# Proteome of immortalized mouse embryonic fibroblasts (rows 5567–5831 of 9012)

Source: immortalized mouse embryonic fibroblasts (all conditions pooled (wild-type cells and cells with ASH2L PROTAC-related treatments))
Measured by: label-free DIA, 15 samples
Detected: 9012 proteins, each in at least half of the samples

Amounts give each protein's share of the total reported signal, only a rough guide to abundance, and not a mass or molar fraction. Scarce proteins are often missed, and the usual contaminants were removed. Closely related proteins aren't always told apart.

5567. Cbr4 – 3-oxoacyl-[acyl-carrier-protein] reductase [Q91VT4] [8.2 ppm]
5568. Acvr1 – Activin receptor type-1 [P37172] [8.2 ppm]
5569. Dgcr8 – Microprocessor complex subunit DGCR8 [Q9EQM6] [8.2 ppm]
5570. Ssbp3 – Single-stranded DNA-binding protein 3 [Q9D032] [8.2 ppm]
5571. Agpat2 – 1-acyl-sn-glycerol-3-phosphate acyltransferase beta [Q8K3K7] [8.2 ppm]
5572. Ralgapb – Ral GTPase-activating protein subunit beta [Q8BQZ4] [8.2 ppm]
5573. Golga1 – Golgin subfamily A member 1 [Q9CW79] [8.2 ppm]
5574. Septin10 – Septin-10 [Q8C650] [8.2 ppm]
5575. Nfxl1 – Nuclear transcription factor, X-box binding-like 1 [E9Q8I7] [8.2 ppm]
5576. Ovca2 – Esterase OVCA2 [Q9D7E3] [8.2 ppm]
5577. Cda – Cytidine deaminase [P56389] [8.2 ppm]
5578. Ccdc167 – Coiled-coil domain-containing protein 167 [Q9D162] [8.1 ppm]
5579. Farp2 – FERM, ARHGEF and pleckstrin domain-containing protein 2 [Q91VS8] [8.1 ppm]
5580. Mex3d – RNA-binding protein MEX3D [Q3UE17] [8.1 ppm]
5581. Trim59 – Tripartite motif-containing protein 59 [Q922Y2] [8.1 ppm]
5582. Slc35f6 – Solute carrier family 35 member F6 [Q8VE96] [8.1 ppm]
5583. Rnf185 – E3 ubiquitin-protein ligase RNF185 [Q91YT2] [8.1 ppm]
5584. Tpmt – Thiopurine S-methyltransferase [O55060] [8.1 ppm]
5585. Mphosph6 – M-phase phosphoprotein 6 [Q9D1Q1] [8.1 ppm]
5586. Chd8 – Chromodomain-helicase-DNA-binding protein 8 [Q09XV5] [8.1 ppm]
5587. Slit2 – Slit homolog 2 protein [Q9R1B9] [8.1 ppm]
5588. Ube2s – Ubiquitin-conjugating enzyme E2 S [Q921J4] [8.1 ppm]
5589. Ajuba – LIM domain-containing protein ajuba [Q91XC0] [8.1 ppm]
5590. Rnf11 – RING finger protein 11 [Q9QYK7] [8.1 ppm]
5591. Rabl6 – Rab-like protein 6 [Q5U3K5] [8.1 ppm]
5592. Nelfe – Negative elongation factor E [P19426] [8.1 ppm]
5593. Echdc2 – Enoyl-CoA hydratase domain-containing protein 2, mitochondrial [Q3TLP5] [8.1 ppm]
5594. Nfkbib – NF-kappa-B inhibitor beta [Q60778] [8.1 ppm]
5595. Sgce – Epsilon-sarcoglycan [O70258] [8.1 ppm]
5596. Pla2g12a – Group XIIA secretory phospholipase A2 [Q9EPR2] [8.1 ppm]
5597. Tmem126b – Complex I assembly factor TMEM126B, mitochondrial [Q9D1R1] [8.1 ppm]
5598. Lyplal1 – Lysophospholipase-like protein 1 [Q3UFF7] [8.1 ppm]
5599. Ephb3 – Ephrin type-B receptor 3 [P54754] [8 ppm]
5600. Pank4 – 4'-phosphopantetheine phosphatase [Q80YV4] [8 ppm]
5601. Txndc15 – Thioredoxin domain-containing protein 15 [Q6P6J9] [8 ppm]
5602. Adat3 – Probable inactive tRNA-specific adenosine deaminase-like protein 3 [Q6PAT0] [8 ppm]
5603. C1qtnf1 – Complement C1q tumor necrosis factor-related protein 1 [Q9QXP7] [8 ppm]
5604. Sike1 – Suppressor of IKBKE 1 [Q9CPR7] [8 ppm]
5605. Dnal1 – Dynein axonemal light chain 1 [Q05A62] [8 ppm]
5606. Pbx1 – Pre-B-cell leukemia transcription factor 1 [P41778] [8 ppm]
5607. Arhgap11a – Rho GTPase-activating protein 11A [Q80Y19] [8 ppm]
5608. Abcb7 – Iron-sulfur clusters transporter ABCB7, mitochondrial [Q61102] [8 ppm]
5609. Znf703 – Zinc finger protein 703 [P0CL69] [8 ppm]
5610. Zfhx3 – Zinc finger homeobox protein 3 [Q61329] [8 ppm]
5611. Efcab14 – EF-hand calcium-binding domain-containing protein 14 [Q8BGQ6] [8 ppm]
5612. Ada – Adenosine deaminase [P03958] [8 ppm]
5613. Galnt13 – Polypeptide N-acetylgalactosaminyltransferase 13 [Q8CF93] [8 ppm]
5614. Pfkfb3 – 6-phosphofructo-2-kinase/fructose-2, 6-biphosphatase 3 splice variant 3 [A2AUP5] [8 ppm]
5615. Sowahc – Ankyrin repeat domain-containing protein SOWAHC [Q8C0J6] [8 ppm]
5616. Nubpl – Iron-sulfur cluster transfer protein NUBPL [Q9CWD8] [8 ppm]
5617. Pacc1 – Proton-activated chloride channel [Q9D771] [8 ppm]
5618. Wdr73 – Integrator complex assembly factor WDR73 [Q9CWR1] [7.9 ppm]
5619. Taok3 – Serine/threonine-protein kinase TAO3 [Q8BYC6] [7.9 ppm]
5620. Golph3l – Golgi phosphoprotein 3-like [Q8R088] [7.9 ppm]
5621. Micall1 – MICAL-like protein 1 [Q8BGT6] [7.9 ppm]
5622. Slu7 – Pre-mRNA-splicing factor SLU7 [Q8BHJ9] [7.9 ppm]
5623. Tonsl – Tonsoku-like protein [Q6NZL6] [7.9 ppm]
5624. Alas1 – 5-aminolevulinate synthase, non-specific, mitochondrial [Q8VC19] [7.9 ppm]
5625. Ggct – Gamma-glutamylcyclotransferase [Q9D7X8] [7.9 ppm]
5626. Cenpo – Centromere protein O [Q8K015] [7.9 ppm, detected in 12 of 15]
5627. Epn3 – Epsin-3 [Q91W69] [7.9 ppm]
5628. Ankrd11 – Ankyrin repeat domain-containing protein 11 [E9Q4F7] [7.9 ppm]
5629. Cript – Cysteine-rich PDZ-binding protein [O70333] [7.9 ppm]
5630. Hmg20a – High mobility group protein 20A [Q9DC33] [7.9 ppm]
5631. A4galt – Lactosylceramide 4-alpha-galactosyltransferase [Q67BJ4] [7.9 ppm, detected in 14 of 15]
5632. Mdm2 – E3 ubiquitin-protein ligase Mdm2 [P23804] [7.9 ppm]
5633. Whamm – WASP homolog-associated protein with actin, membranes and microtubules [Q571B6] [7.9 ppm, detected in 14 of 15]
5634. Alg3 – Dol-P-Man:Man(5)GlcNAc(2)-PP-Dol alpha-1,3-mannosyltransferase [Q8K2A8] [7.9 ppm]
5635. Taf9b – Transcription initiation factor TFIID subunit 9B [Q6NZA9] [7.8 ppm]
5636. Akap10 – A-kinase anchor protein 10, mitochondrial [O88845] [7.8 ppm]
5637. Mbd2 – Methyl-CpG-binding domain protein 2 [Q9Z2E1] [7.8 ppm]
5638. Runx2 – Runt-related transcription factor 2 [Q08775] [7.8 ppm]
5639. Vnn1 – Pantetheinase [Q9Z0K8] [7.8 ppm]
5640. Rere – Arginine-glutamic acid dipeptide repeats protein [Q80TZ9] [7.8 ppm]
5641. Sfxn2 – Sideroflexin-2 [Q925N2] [7.8 ppm]
5642. Svbp – Small vasohibin-binding protein [Q99LQ4] [7.8 ppm]
5643. Thbs3 – Thrombospondin-3 [Q05895] [7.8 ppm]
5644. Men1 – Menin [O88559] [7.8 ppm]
5645. Sys1 – Protein SYS1 homolog [Q78S06] [7.8 ppm]
5646. Natd1 – Protein NATD1 [Q9DBW3] [7.8 ppm]
5647. Nr2f2 – COUP transcription factor 2 [P43135] [7.8 ppm]
5648. Tle5 – TLE family member 5 [P63002] [7.8 ppm]
5649. Mib1 – E3 ubiquitin-protein ligase MIB1 [Q80SY4] [7.8 ppm]
5650. Ift27 – Intraflagellar transport protein 27 homolog [Q9D0P8] [7.8 ppm]
5651. Mideas – Mitotic deacetylase associated SANT domain protein [E9Q2I4] [7.8 ppm]
5652. Bod1 – Biorientation of chromosomes in cell division protein 1 [Q5SQY2] [7.8 ppm]
5653. Ldb1 – LIM domain-binding protein 1 [P70662] [7.8 ppm]
5654. Manba – Beta-mannosidase [Q8K2I4] [7.8 ppm]
5655. Ints5 – Integrator complex subunit 5 [Q8CHT3] [7.8 ppm]
5656. Cdk18 – Cyclin-dependent kinase 18 [Q04899] [7.8 ppm]
5657. Ubp1 – Upstream-binding protein 1 [Q811S7] [7.7 ppm]
5658. Csnk1g3 – Casein kinase I isoform gamma-3 [Q8C4X2] [7.7 ppm]
5659. Tbc1d5 – TBC1 domain family member 5 [Q80XQ2] [7.7 ppm]
5660. Ppt2 – Lysosomal thioesterase PPT2 [O35448] [7.7 ppm]
5661. Dhrs9 – Dehydrogenase/reductase SDR family member 9 [Q58NB6] [7.7 ppm]
5662. Alg1 – Chitobiosyldiphosphodolichol beta-mannosyltransferase [Q921Q3] [7.7 ppm]
5663. Sh3d19 – SH3 domain-containing protein 19 [Q91X43] [7.7 ppm]
5664. Wdr62 – WD repeat-containing protein 62 [Q3U3T8] [7.7 ppm]
5665. Ppp1r37 – Protein phosphatase 1 regulatory subunit 37 [Q8BKR5] [7.7 ppm]
5666. Rnf113a2 – Ring finger protein 113A2 [Q14B01] [7.7 ppm]
5667. Ptprs – Receptor-type tyrosine-protein phosphatase S [B0V2N1] [7.7 ppm]
5668. Stk38l – Serine/threonine-protein kinase 38-like [Q7TSE6] [7.7 ppm]
5669. Tacc1 – Transforming acidic coiled-coil-containing protein 1 [Q6Y685] [7.7 ppm]
5670. Shroom1 – Protein Shroom1 [Q5SX79] [7.7 ppm]
5671. Cyth1 – Cytohesin-1 [Q9QX11] [7.7 ppm]
5672. Slc20a2 – Sodium-dependent phosphate transporter 2 [Q80UP8] [7.7 ppm]
5673. Ccnb1 – G2/mitotic-specific cyclin-B1 [P24860] [7.7 ppm]
5674. Ap3s2 – AP-3 complex subunit sigma-2 [Q8BSZ2] [7.7 ppm]
5675. Zswim8 – Zinc finger SWIM domain-containing protein 8 [Q3UHH1] [7.6 ppm]
5676. Abcc5 – ATP-binding cassette sub-family C member 5 [Q9R1X5] [7.6 ppm]
5677. Haus5 – HAUS augmin-like complex subunit 5 [Q9D786] [7.6 ppm]
5678. Hdac5 – Histone deacetylase 5 [Q9Z2V6] [7.6 ppm]
5679. Yaf2 – YY1-associated factor 2 [Q99LW6] [7.6 ppm]
5680. Nol3 – Nucleolar protein 3 [Q9D1X0] [7.6 ppm]
5681. Sars2 – Serine--tRNA ligase, mitochondrial [Q9JJL8] [7.6 ppm]
5682. Pde4a – 3',5'-cyclic-AMP phosphodiesterase 4A [O89084] [7.6 ppm]
5683. Parp8 – Protein mono-ADP-ribosyltransferase PARP8 [Q3UD82] [7.6 ppm]
5684. Lifr – Leukemia inhibitory factor receptor [P42703] [7.6 ppm]
5685. Oplah – 5-oxoprolinase [Q8K010] [7.6 ppm]
5686. Mtmr1 – Phosphatidylinositol-3-phosphate phosphatase MTMR1 [Q9Z2C4] [7.6 ppm]
5687. Med11 – Mediator of RNA polymerase II transcription subunit 11 [Q9D8C6] [7.6 ppm]
5688. Nkapd1 – NKAP domain containing 1 [E9PUQ3] [7.6 ppm]
5689. Ubxn8 – UBX domain-containing protein 8 [Q9QZ49] [7.6 ppm]
5690. Sos1 – Son of sevenless homolog 1 [Q62245] [7.6 ppm]
5691. Fbxl18 – F-box and leucine-rich repeat protein 18 [F8VQK6] [7.6 ppm]
5692. Tdrd3 – Tudor domain-containing protein 3 [Q91W18] [7.6 ppm]
5693. Shb – SH2 domain-containing adapter protein B [Q6PD21] [7.6 ppm]
5694. Eef1akmt4 – EEF1A lysine methyltransferase 4 [P0DPE0] [7.6 ppm]
5695. Stard10 – START domain-containing protein 10 [Q9JMD3] [7.5 ppm]
5696. Phip – PH-interacting protein [Q8VDD9] [7.5 ppm]
5697. Polr2k – DNA-directed RNA polymerases I, II, and III subunit RPABC4 [Q63871] [7.5 ppm]
5698. Usp38 – Ubiquitin carboxyl-terminal hydrolase 38 [Q8BW70] [7.5 ppm]
5699. Nol12 – Nucleolar protein 12 [Q8BG17] [7.5 ppm]
5700. Gtpbp6 – Putative GTP-binding protein 6 [Q3U6U5] [7.5 ppm]
5701. Arap1 – Arf-GAP with Rho-GAP domain, ANK repeat and PH domain-containing protein 1 [Q4LDD4] [7.5 ppm]
5702. Snrnp27 – U4/U6.U5 small nuclear ribonucleoprotein 27 kDa protein [Q8K194] [7.5 ppm]
5703. Rbm12b2 – RNA-binding protein 12B-B [Q66JV4] [7.5 ppm]
5704. Wdhd1 – WD repeat and HMG-box DNA-binding protein 1 [P59328] [7.5 ppm]
5705. Kif26b – Kinesin-like protein KIF26B [Q7TNC6] [7.5 ppm]
5706. Taf6 – Transcription initiation factor TFIID subunit 6 [Q62311] [7.5 ppm]
5707. Samd4b – Protein Smaug homolog 2 [Q80XS6] [7.5 ppm]
5708. Dhx35 – Probable ATP-dependent RNA helicase DHX35 [A2ACQ1] [7.5 ppm]
5709. Rin3 – Ras and Rab interactor 3 [P59729] [7.5 ppm]
5710. Bbip1 – BBSome interacting protein 1 [J3QMK2] [7.5 ppm]
5711. Smyd3 – Histone-lysine N-methyltransferase SMYD3 [Q9CWR2] [7.5 ppm]
5712. Ubr7 – Putative E3 ubiquitin-protein ligase UBR7 [Q8BU04] [7.5 ppm]
5713. Ing4 – Inhibitor of growth protein 4 [Q8C0D7] [7.4 ppm]
5714. Zdhhc6 – Palmitoyltransferase ZDHHC6 [Q9CPV7] [7.4 ppm]
5715. Pdpr – Pyruvate dehydrogenase phosphatase regulatory subunit, mitochondrial [Q7TSQ8] [7.4 ppm]
5716. B3galt6 – Beta-1,3-galactosyltransferase 6 [Q91Z92] [7.4 ppm]
5717. Cbfa2t2 – Protein CBFA2T2 [O70374] [7.4 ppm]
5718. Plxnd1 – Plexin-D1 [Q3UH93] [7.4 ppm]
5719. Gnl3l – Guanine nucleotide-binding protein-like 3-like protein [Q6PGG6] [7.4 ppm]
5720. Tpst1 – Protein-tyrosine sulfotransferase 1 [O70281] [7.4 ppm]
5721. Slc11a2 – Natural resistance-associated macrophage protein 2 [P49282] [7.4 ppm]
5722. Ca5b – Carbonic anhydrase 5B, mitochondrial [Q9QZA0] [7.4 ppm]
5723. Fcsk – L-fucose kinase [Q7TMC8] [7.4 ppm]
5724. Ep300 – Histone acetyltransferase p300 [B2RWS6] [7.4 ppm]
5725. Akr1c14 – 3-alpha-hydroxysteroid dehydrogenase type 1 [Q91WT7] [7.4 ppm]
5726. Ctdnep1 – CTD nuclear envelope phosphatase 1 [Q3TP92] [7.4 ppm]
5727. Eps8 – Epidermal growth factor receptor kinase substrate 8 [Q08509] [7.4 ppm]
5728. Tmem59 – Transmembrane protein 59 [Q9QY73] [7.4 ppm]
5729. Ammecr1 – Nuclear protein AMMECR1 [Q9JHT5] [7.4 ppm]
5730. Slc39a6 – Zinc transporter ZIP6 [Q8C145] [7.4 ppm]
5731. Med15 – Mediator of RNA polymerase II transcription subunit 15 [Q924H2] [7.4 ppm]
5732. Nrp2 – Neuropilin-2 [O35375] [7.4 ppm]
5733. Pappa – Pappalysin-1 [Q8R4K8] [7.4 ppm]
5734. Tssc4 – U5 small nuclear ribonucleoprotein TSSC4 [Q9JHE7] [7.4 ppm]
5735. Btbd1 – BTB/POZ domain-containing protein 1 [P58544] [7.3 ppm]
5736. Nfyb – Nuclear transcription factor Y subunit beta [P63139] [7.3 ppm]
5737. Stard5 – StAR-related lipid transfer protein 5 [Q9EPQ7] [7.3 ppm]
5738. Brat1 – Integrator complex assembly factor BRAT1 [Q8C3R1] [7.3 ppm]
5739. Mgst3 – Glutathione S-transferase 3, mitochondrial [Q9CPU4] [7.3 ppm]
5740. Tprkb – EKC/KEOPS complex subunit Tprkb [Q8QZZ7] [7.3 ppm]
5741. Rnf31 – E3 ubiquitin-protein ligase RNF31 [Q924T7] [7.3 ppm]
5742. Smug1 – Single-strand selective monofunctional uracil DNA glycosylase [Q6P5C5] [7.3 ppm]
5743. Inpp5f – Phosphatidylinositide phosphatase SAC2 [Q8CDA1] [7.3 ppm]
5744. Mapkap1 – Target of rapamycin complex 2 subunit MAPKAP1 [Q8BKH7] [7.3 ppm]
5745. Ncoa4 – Nuclear receptor coactivator 4 [Q5U4H9] [7.3 ppm]
5746. Mkrn2 – E3 ubiquitin-protein ligase makorin-2 [Q9ERV1] [7.3 ppm]
5747. Mocs2 – Molybdopterin synthase catalytic subunit [Q9Z223] [7.3 ppm]
5748. Hells – Lymphocyte-specific helicase [Q60848] [7.3 ppm]
5749. Pus3 – tRNA pseudouridine(38/39) synthase [Q9JI38] [7.3 ppm]
5750. Ephb2 – Ephrin type-B receptor 2 [P54763] [7.3 ppm]
5751. Actr3b – Actin-related protein 3B [Q641P0] [7.3 ppm]
5752. Tmem185b – Transmembrane protein 185B [Q8R3R5] [7.3 ppm, detected in 14 of 15]
5753. Crebbp – Histone lysine acetyltransferase CREBBP [P45481] [7.3 ppm]
5754. Mfsd3 – Major facilitator superfamily domain-containing protein 3 [Q5U419] [7.3 ppm]
5755. Smc6 – Structural maintenance of chromosomes protein 6 [Q924W5] [7.3 ppm]
5756. Fbxo3 – F-box only protein 3 [Q9DC63] [7.3 ppm]
5757. Fastkd5 – FAST kinase domain-containing protein 5, mitochondrial [Q7TMV3] [7.3 ppm]
5758. Cdr2 – Cerebellar degeneration-related protein 2 [P97817] [7.3 ppm]
5759. Mterf3 – Transcription termination factor 3, mitochondrial [Q8R3J4] [7.3 ppm]
5760. Cib1 – Calcium and integrin-binding protein 1 [Q9Z0F4] [7.3 ppm]
5761. Acad11 – Acyl-CoA dehydrogenase family member 11 [Q80XL6] [7.2 ppm]
5762. Fmc1 – Protein FMC1 homolog [Q9CR13] [7.2 ppm]
5763. Gga3 – ADP-ribosylation factor-binding protein GGA3 [Q8BMI3] [7.2 ppm]
5764. Cend1 – Cell cycle exit and neuronal differentiation protein 1 [Q9JKC6] [7.2 ppm]
5765. Nek1 – Serine/threonine-protein kinase Nek1 [P51954] [7.2 ppm]
5766. Wdr55 – WD repeat-containing protein 55 [Q9CX97] [7.2 ppm]
5767. Vhl – von Hippel-Lindau disease tumor suppressor [P40338] [7.2 ppm]
5768. Ints12 – Integrator complex subunit 12 [Q9D168] [7.2 ppm]
5769. Abhd11 – sn-1-specific diacylglycerol lipase ABHD11 [Q8K4F5] [7.2 ppm]
5770. Actr6 – Actin-related protein 6 [Q9D864] [7.2 ppm]
5771. Tep1 – Telomerase protein component 1 [P97499] [7.2 ppm]
5772. Glt8d1 – Glycosyltransferase 8 domain-containing protein 1 [Q6NSU3] [7.2 ppm]
5773. Lzts2 – Leucine zipper putative tumor suppressor 2 [Q91YU6] [7.2 ppm]
5774. Tma16 – Translation machinery-associated protein 16 [Q9CR02] [7.2 ppm]
5775. Rpp14 – Ribonuclease P protein subunit p14 [Q9CQH8] [7.2 ppm]
5776. Hectd2 – Probable E3 ubiquitin-protein ligase HECTD2 [Q8CDU6] [7.2 ppm, detected in 14 of 15]
5777. Tmem231 – Transmembrane protein 231 [Q3U284] [7.2 ppm]
5778. Gins2 – DNA replication complex GINS protein PSF2 [Q9D600] [7.2 ppm]
5779. Rtf2 – Replication termination factor 2 [Q99K95] [7.2 ppm]
5780. Dop1b – Protein DOP1B [Q3UHQ6] [7.2 ppm]
5781. Nab1 – NGFI-A-binding protein 1 [Q61122] [7.1 ppm]
5782. Aox1 – Aldehyde oxidase 1 [O54754] [7.1 ppm]
5783. Tmem167b – Protein kish-B [Q80X45] [7.1 ppm]
5784. Trappc6a – Trafficking protein particle complex subunit 6A [Q78XR0] [7.1 ppm]
5785. Efnb2 – Ephrin-B2 [P52800] [7.1 ppm]
5786. Kat7 – Histone acetyltransferase KAT7 [Q5SVQ0] [7.1 ppm]
5787. Dalrd3 – DALR anticodon-binding domain-containing protein 3 [Q6PJN8] [7.1 ppm]
5788. Pusl1 – tRNA pseudouridine synthase-like 1 [A2ADA5] [7.1 ppm]
5789. Ciao2a – Cytosolic iron-sulfur assembly component 2A [Q9DCL2] [7.1 ppm]
5790. Gins4 – DNA replication complex GINS protein SLD5 [Q99LZ3] [7.1 ppm]
5791. Med7 – Mediator of RNA polymerase II transcription subunit 7 [Q9CZB6] [7.1 ppm]
5792. Fchsd1 – F-BAR and double SH3 domains protein 1 [Q6PFY1] [7.1 ppm]
5793. Atpsckmt – ATP synthase subunit C lysine N-methyltransferase [Q9D1Z3] [7.1 ppm]
5794. Ptprj – Receptor-type tyrosine-protein phosphatase eta [Q64455] [7.1 ppm]
5795. Gemin2 – Gem-associated protein 2 [Q9CQQ4] [7.1 ppm]
5796. Stk4 – Serine/threonine-protein kinase 4 [Q9JI11] [7.1 ppm]
5797. Nck2 – Cytoplasmic protein NCK2 [O55033] [7.1 ppm]
5798. Coq4 – Ubiquinone biosynthesis protein COQ4 homolog, mitochondrial [Q8BGB8] [7.1 ppm]
5799. Ccdc137 – Coiled-coil domain-containing protein 137 [Q8R0K4] [7.1 ppm]
5800. Kdm3b – Lysine-specific demethylase 3B [Q6ZPY7] [7.1 ppm]
5801. Akr1c13 – Aldo-keto reductase family 1 member C13 [Q8VC28] [7.1 ppm]
5802. Serhl – Serine hydrolase-like protein [Q9EPB5] [7.1 ppm]
5803. Ephx2 – Bifunctional epoxide hydrolase 2 [P34914] [7 ppm]
5804. Dis3l – DIS3-like exonuclease 1 [Q8C0S1] [7 ppm]
5805. Cebpzos – Protein CEBPZOS [Q8BTE5] [7 ppm]
5806. Ctsf – Cathepsin F [Q9R013] [7 ppm]
5807. Gcc1 – GRIP and coiled-coil domain-containing protein 1 [Q9D4H2] [7 ppm]
5808. Cmc4 – Cx9C motif-containing protein 4 [Q61908] [7 ppm]
5809. Nr2c2ap – Nuclear receptor 2C2-associated protein [Q3TV70] [7 ppm]
5810. Lgals8 – Galectin-8 [Q9JL15] [7 ppm]
5811. Jmjd1c – Probable JmjC domain-containing histone demethylation protein 2C [Q69ZK6] [7 ppm]
5812. Decr2 – Peroxisomal 2,4-dienoyl-CoA reductase [(3E)-enoyl-CoA-producing] [Q9WV68] [7 ppm]
5813. Aldh16a1 – Aldehyde dehydrogenase family 16 member A1 [Q571I9] [7 ppm]
5814. Lancl3 – LanC-like protein 3 [Q8CD19] [7 ppm]
5815. Cdh13 – Cadherin-13 [Q9WTR5] [7 ppm]
5816. Man2c1 – Alpha-mannosidase 2C1 [Q91W89] [7 ppm]
5817. Gcfc2 – Intron Large complex component GCFC2 [Q8BKT3] [7 ppm]
5818. Rpusd1 – RNA pseudouridylate synthase domain-containing protein 1 [Q8VCZ8] [7 ppm]
5819. Arl13b – ADP-ribosylation factor-like protein 13B [Q640N2] [7 ppm]
5820. Abcd1 – ATP-binding cassette sub-family D member 1 [P48410] [7 ppm]
5821. Nelfcd – Negative elongation factor D [Q922L6] [7 ppm]
5822. Pygo2 – Pygopus 2 [Q3V113] [7 ppm]
5823. Sc5d – Lathosterol oxidase [O88822] [7 ppm]
5824. Morc2a – ATPase MORC2A [Q69ZX6] [7 ppm]
5825. Ift56 – Intraflagellar transport protein 56 [Q8BS45] [7 ppm]
5826. Sgsm3 – Small G protein signaling modulator 3 [Q8VCZ6] [6.9 ppm]
5827. Iqgap2 – Ras GTPase-activating-like protein IQGAP2 [Q3UQ44] [6.9 ppm]
5828. Ythdc2 – 3'-5' RNA helicase YTHDC2 [B2RR83] [6.9 ppm]
5829. Ctcf – Transcriptional repressor CTCF [Q61164] [6.9 ppm]
5830. Tcp11x2 – T-complex 11 family, X-linked 2 [A2AEI7] [6.9 ppm, detected in 13 of 15]
5831. Pop7 – Ribonuclease P protein subunit p20 [Q9DCH2] [6.9 ppm]